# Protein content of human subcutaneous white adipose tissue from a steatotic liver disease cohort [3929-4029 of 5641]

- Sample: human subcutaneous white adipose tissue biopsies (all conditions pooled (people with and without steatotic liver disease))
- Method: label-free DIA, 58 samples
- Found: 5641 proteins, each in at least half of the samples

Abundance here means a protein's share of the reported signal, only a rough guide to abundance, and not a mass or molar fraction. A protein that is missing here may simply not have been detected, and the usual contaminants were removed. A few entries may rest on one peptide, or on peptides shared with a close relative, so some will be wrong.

NMNAT3 (Nicotinamide/nicotinic acid mononucleotide adenylyltransferase 3) [Q96T66]: 6.4 ppm; NOP10 (H/ACA ribonucleoprotein complex subunit 3) [Q9NPE3]: 6.4 ppm; SHFL (Shiftless antiviral inhibitor of ribosomal frameshifting protein) [Q9NUL5]: 6.4 ppm; TBC1D4 (TBC1 domain family member 4) [O60343]: 6.4 ppm; PAM16 (Mitochondrial import inner membrane translocase subunit TIM16) [Q9Y3D7]: 6.4 ppm; KANK1 (KN motif and ankyrin repeat domain-containing protein 1) [Q14678]: 6.4 ppm; ASRGL1 (Isoaspartyl peptidase/L-asparaginase) [Q7L266]: 6.4 ppm; VPS52 (Vacuolar protein sorting-associated protein 52 homolog) [Q8N1B4]: 6.4 ppm; TGFBR3 (Transforming growth factor beta receptor type 3) [Q03167]: 6.4 ppm; USP24 (Ubiquitin carboxyl-terminal hydrolase 24) [Q9UPU5]: 6.4 ppm; TOR1B (Torsin-1B) [O14657]: 6.4 ppm; DDR2 (Discoidin domain-containing receptor 2) [Q16832]: 6.3 ppm; IGHV1-3 (Immunoglobulin heavy variable 1-3) [A0A0C4DH29]: 6.3 ppm; MRPL17 (Large ribosomal subunit protein bL17m) [Q9NRX2]: 6.3 ppm; PCOLCE2 (Procollagen C-endopeptidase enhancer 2) [Q9UKZ9]: 6.3 ppm; GBA1 (Lysosomal acid glucosylceramidase) [P04062]: 6.3 ppm; CFDP1 (Craniofacial development protein 1) [Q9UEE9]: 6.3 ppm; NRIP2 (Nuclear receptor-interacting protein 2) [Q9BQI9]: 6.3 ppm; F11 (Coagulation factor XI) [P03951]: 6.3 ppm; RNF11 (RING finger protein 11) [Q9Y3C5]: 6.3 ppm; PRPS2 (Ribose-phosphate pyrophosphokinase 2) [P11908]: 6.3 ppm.
NAGLU (Alpha-N-acetylglucosaminidase) [P54802]: 6.3 ppm; TOP2B (DNA topoisomerase 2-beta) [Q02880]: 6.3 ppm; TPRKB (EKC/KEOPS complex subunit TPRKB) [Q9Y3C4]: 6.3 ppm; NUDT19 (Acyl-coenzyme A diphosphatase NUDT19) [A8MXV4]: 6.3 ppm; SUPT5H (Transcription elongation factor SPT5) [O00267]: 6.3 ppm; RBM42 (RNA-binding protein 42) [Q9BTD8]: 6.3 ppm; KLHL22 (Kelch-like protein 22) [Q53GT1]: 6.3 ppm; SLC12A2 (Solute carrier family 12 member 2) [P55011]: 6.3 ppm; HLA-F (HLA class I histocompatibility antigen, alpha chain F) [P30511]: 6.3 ppm; EEF2K (Eukaryotic elongation factor 2 kinase) [O00418]: 6.3 ppm; PLCG2 (1-phosphatidylinositol 4,5-bisphosphate phosphodiesterase gamma-2) [P16885]: 6.3 ppm; WDR81 (WD repeat-containing protein 81) [Q562E7]: 6.3 ppm; KIF1C (Kinesin-like protein KIF1C) [O43896]: 6.3 ppm; WDR5 (WD repeat-containing protein 5) [P61964]: 6.3 ppm; NF2 (Merlin) [P35240]: 6.3 ppm; CYRIA (CYFIP-related Rac1 interactor A) [Q9H0Q0]: 6.3 ppm; MZT2B/MZT2A (Mitotic-spindle organizing protein 2B) [Q6NZ67]: 6.3 ppm; ABLIM2 (Actin-binding LIM protein 2) [Q6H8Q1]: 6.3 ppm; CTSF (Cathepsin F) [Q9UBX1]: 6.3 ppm; TMEM70 (Transmembrane protein 70, mitochondrial) [Q9BUB7]: 6.2 ppm; ABI3 (ABI gene family member 3) [Q9P2A4]: 6.2 ppm.
CD82 (CD82 antigen) [P27701]: 6.2 ppm; SLIT3 (Slit homolog 3 protein) [O75094]: 6.2 ppm; FNDC1 (Fibronectin type III domain-containing protein 1) [Q4ZHG4]: 6.2 ppm; VPS51 (Vacuolar protein sorting-associated protein 51 homolog) [Q9UID3]: 6.2 ppm; FHIT (Bis(5'-adenosyl)-triphosphatase) [P49789]: 6.2 ppm; GPC6 (Glypican-6) [Q9Y625]: 6.2 ppm; RAB3IL1 (Guanine nucleotide exchange factor for Rab-3A) [Q8TBN0]: 6.2 ppm; MINPP1 (Multiple inositol polyphosphate phosphatase 1) [Q9UNW1]: 6.2 ppm; ELF1 (ETS-related transcription factor Elf-1) [P32519]: 6.2 ppm; ASCC1 (Activating signal cointegrator 1 complex subunit 1) [Q8N9N2]: 6.2 ppm; YIPF5 (Protein YIPF5) [Q969M3]: 6.2 ppm; CRYBG3 (Very large A-kinase anchor protein) [Q68DQ2]: 6.2 ppm; GOSR2 (Golgi SNAP receptor complex member 2) [O14653]: 6.2 ppm; CCL14 (C-C motif chemokine 14) [Q16627]: 6.2 ppm; GPN1 (GPN-loop GTPase 1) [Q9HCN4]: 6.2 ppm; TRIR (Telomerase RNA component interacting RNase) [Q9BQ61]: 6.2 ppm; ARRB2 (Beta-arrestin-2) [P32121]: 6.2 ppm; IRF2BP2 (Interferon regulatory factor 2-binding protein 2) [Q7Z5L9]: 6.2 ppm; STK38L (Serine/threonine-protein kinase 38-like) [Q9Y2H1]: 6.2 ppm; CASK (Peripheral plasma membrane protein CASK) [O14936]: 6.2 ppm; OGT (UDP-N-acetylglucosamine--peptide N-acetylglucosaminyltransferase 110 kDa subunit) [O15294]: 6.2 ppm.
PSTPIP1 (Proline-serine-threonine phosphatase-interacting protein 1) [O43586]: 6.2 ppm; CIAO2A (Cytosolic iron-sulfur assembly component 2A) [Q9H5X1]: 6.2 ppm; MRPL39 (Large ribosomal subunit protein mL39) [Q9NYK5]: 6.1 ppm; HDAC6 (Protein deacetylase HDAC6) [Q9UBN7]: 6.1 ppm; RIPK2 (Receptor-interacting serine/threonine-protein kinase 2) [O43353]: 6.1 ppm; LRRC20 (Leucine-rich repeat-containing protein 20) [Q8TCA0]: 6.1 ppm; NPL (N-acetylneuraminate lyase) [Q9BXD5]: 6.1 ppm; PPP1R21 (Protein phosphatase 1 regulatory subunit 21) [Q6ZMI0]: 6.1 ppm; SH3PXD2A (SH3 and PX domain-containing protein 2A) [Q5TCZ1]: 6.1 ppm; TMEM30A (Cell cycle control protein 50A) [Q9NV96]: 6.1 ppm; TDRKH (Tudor and KH domain-containing protein) [Q9Y2W6]: 6.1 ppm; ABHD4 ((Lyso)-N-acylphosphatidylethanolamine lipase) [Q8TB40]: 6.1 ppm; SNX7 (Sorting nexin-7) [Q9UNH6]: 6.1 ppm; MICAL3 ([F-actin]-monooxygenase MICAL3) [Q7RTP6]: 6.1 ppm; SCLY (Selenocysteine lyase) [Q96I15]: 6.1 ppm; MAGED2 (Melanoma-associated antigen D2) [Q9UNF1]: 6.1 ppm; MVK (Mevalonate kinase) [Q03426]: 6.1 ppm; SCRN3 (Secernin-3) [Q0VDG4]: 6.1 ppm; VSIG4 (V-set and immunoglobulin domain-containing protein 4) [Q9Y279]: 6.1 ppm; MAPRE2 (Microtubule-associated protein RP/EB family member 2) [Q15555]: 6.1 ppm; CUL4A (Cullin-4A) [Q13619]: 6.1 ppm.
GAK (Cyclin-G-associated kinase) [O14976]: 6.1 ppm; DYNLT1 (Dynein light chain Tctex-type 1) [P63172]: 6.1 ppm; UBE2A (Ubiquitin-conjugating enzyme E2 A) [P49459]: 6.1 ppm; STX17 (Syntaxin-17) [P56962]: 6 ppm; ATP6AP1 (V-type proton ATPase subunit S1) [Q15904]: 6 ppm; RILP (Rab-interacting lysosomal protein) [Q96NA2]: 6 ppm; PEAK1 (Inactive tyrosine-protein kinase PEAK1) [Q9H792]: 6 ppm; RAB27A (Ras-related protein Rab-27A) [P51159]: 6 ppm; RABGGTB (Geranylgeranyl transferase type-2 subunit beta) [P53611]: 6 ppm; GSTM4 (Glutathione S-transferase Mu 4) [Q03013]: 6 ppm; GNG7 (Guanine nucleotide-binding protein G(I)/G(S)/G(O) subunit gamma-7) [O60262]: 6 ppm; PROC (Vitamin K-dependent protein C) [P04070]: 6 ppm; NTMT1 (N-terminal Xaa-Pro-Lys N-methyltransferase 1) [Q9BV86]: 6 ppm; AFF4 (AF4/FMR2 family member 4) [Q9UHB7]: 6 ppm; PDPR (Pyruvate dehydrogenase phosphatase regulatory subunit, mitochondrial) [Q8NCN5]: 6 ppm; AGFG2 (Arf-GAP domain and FG repeat-containing protein 2) [O95081]: 6 ppm; DNAJB12 (DnaJ homolog subfamily B member 12) [Q9NXW2]: 6 ppm.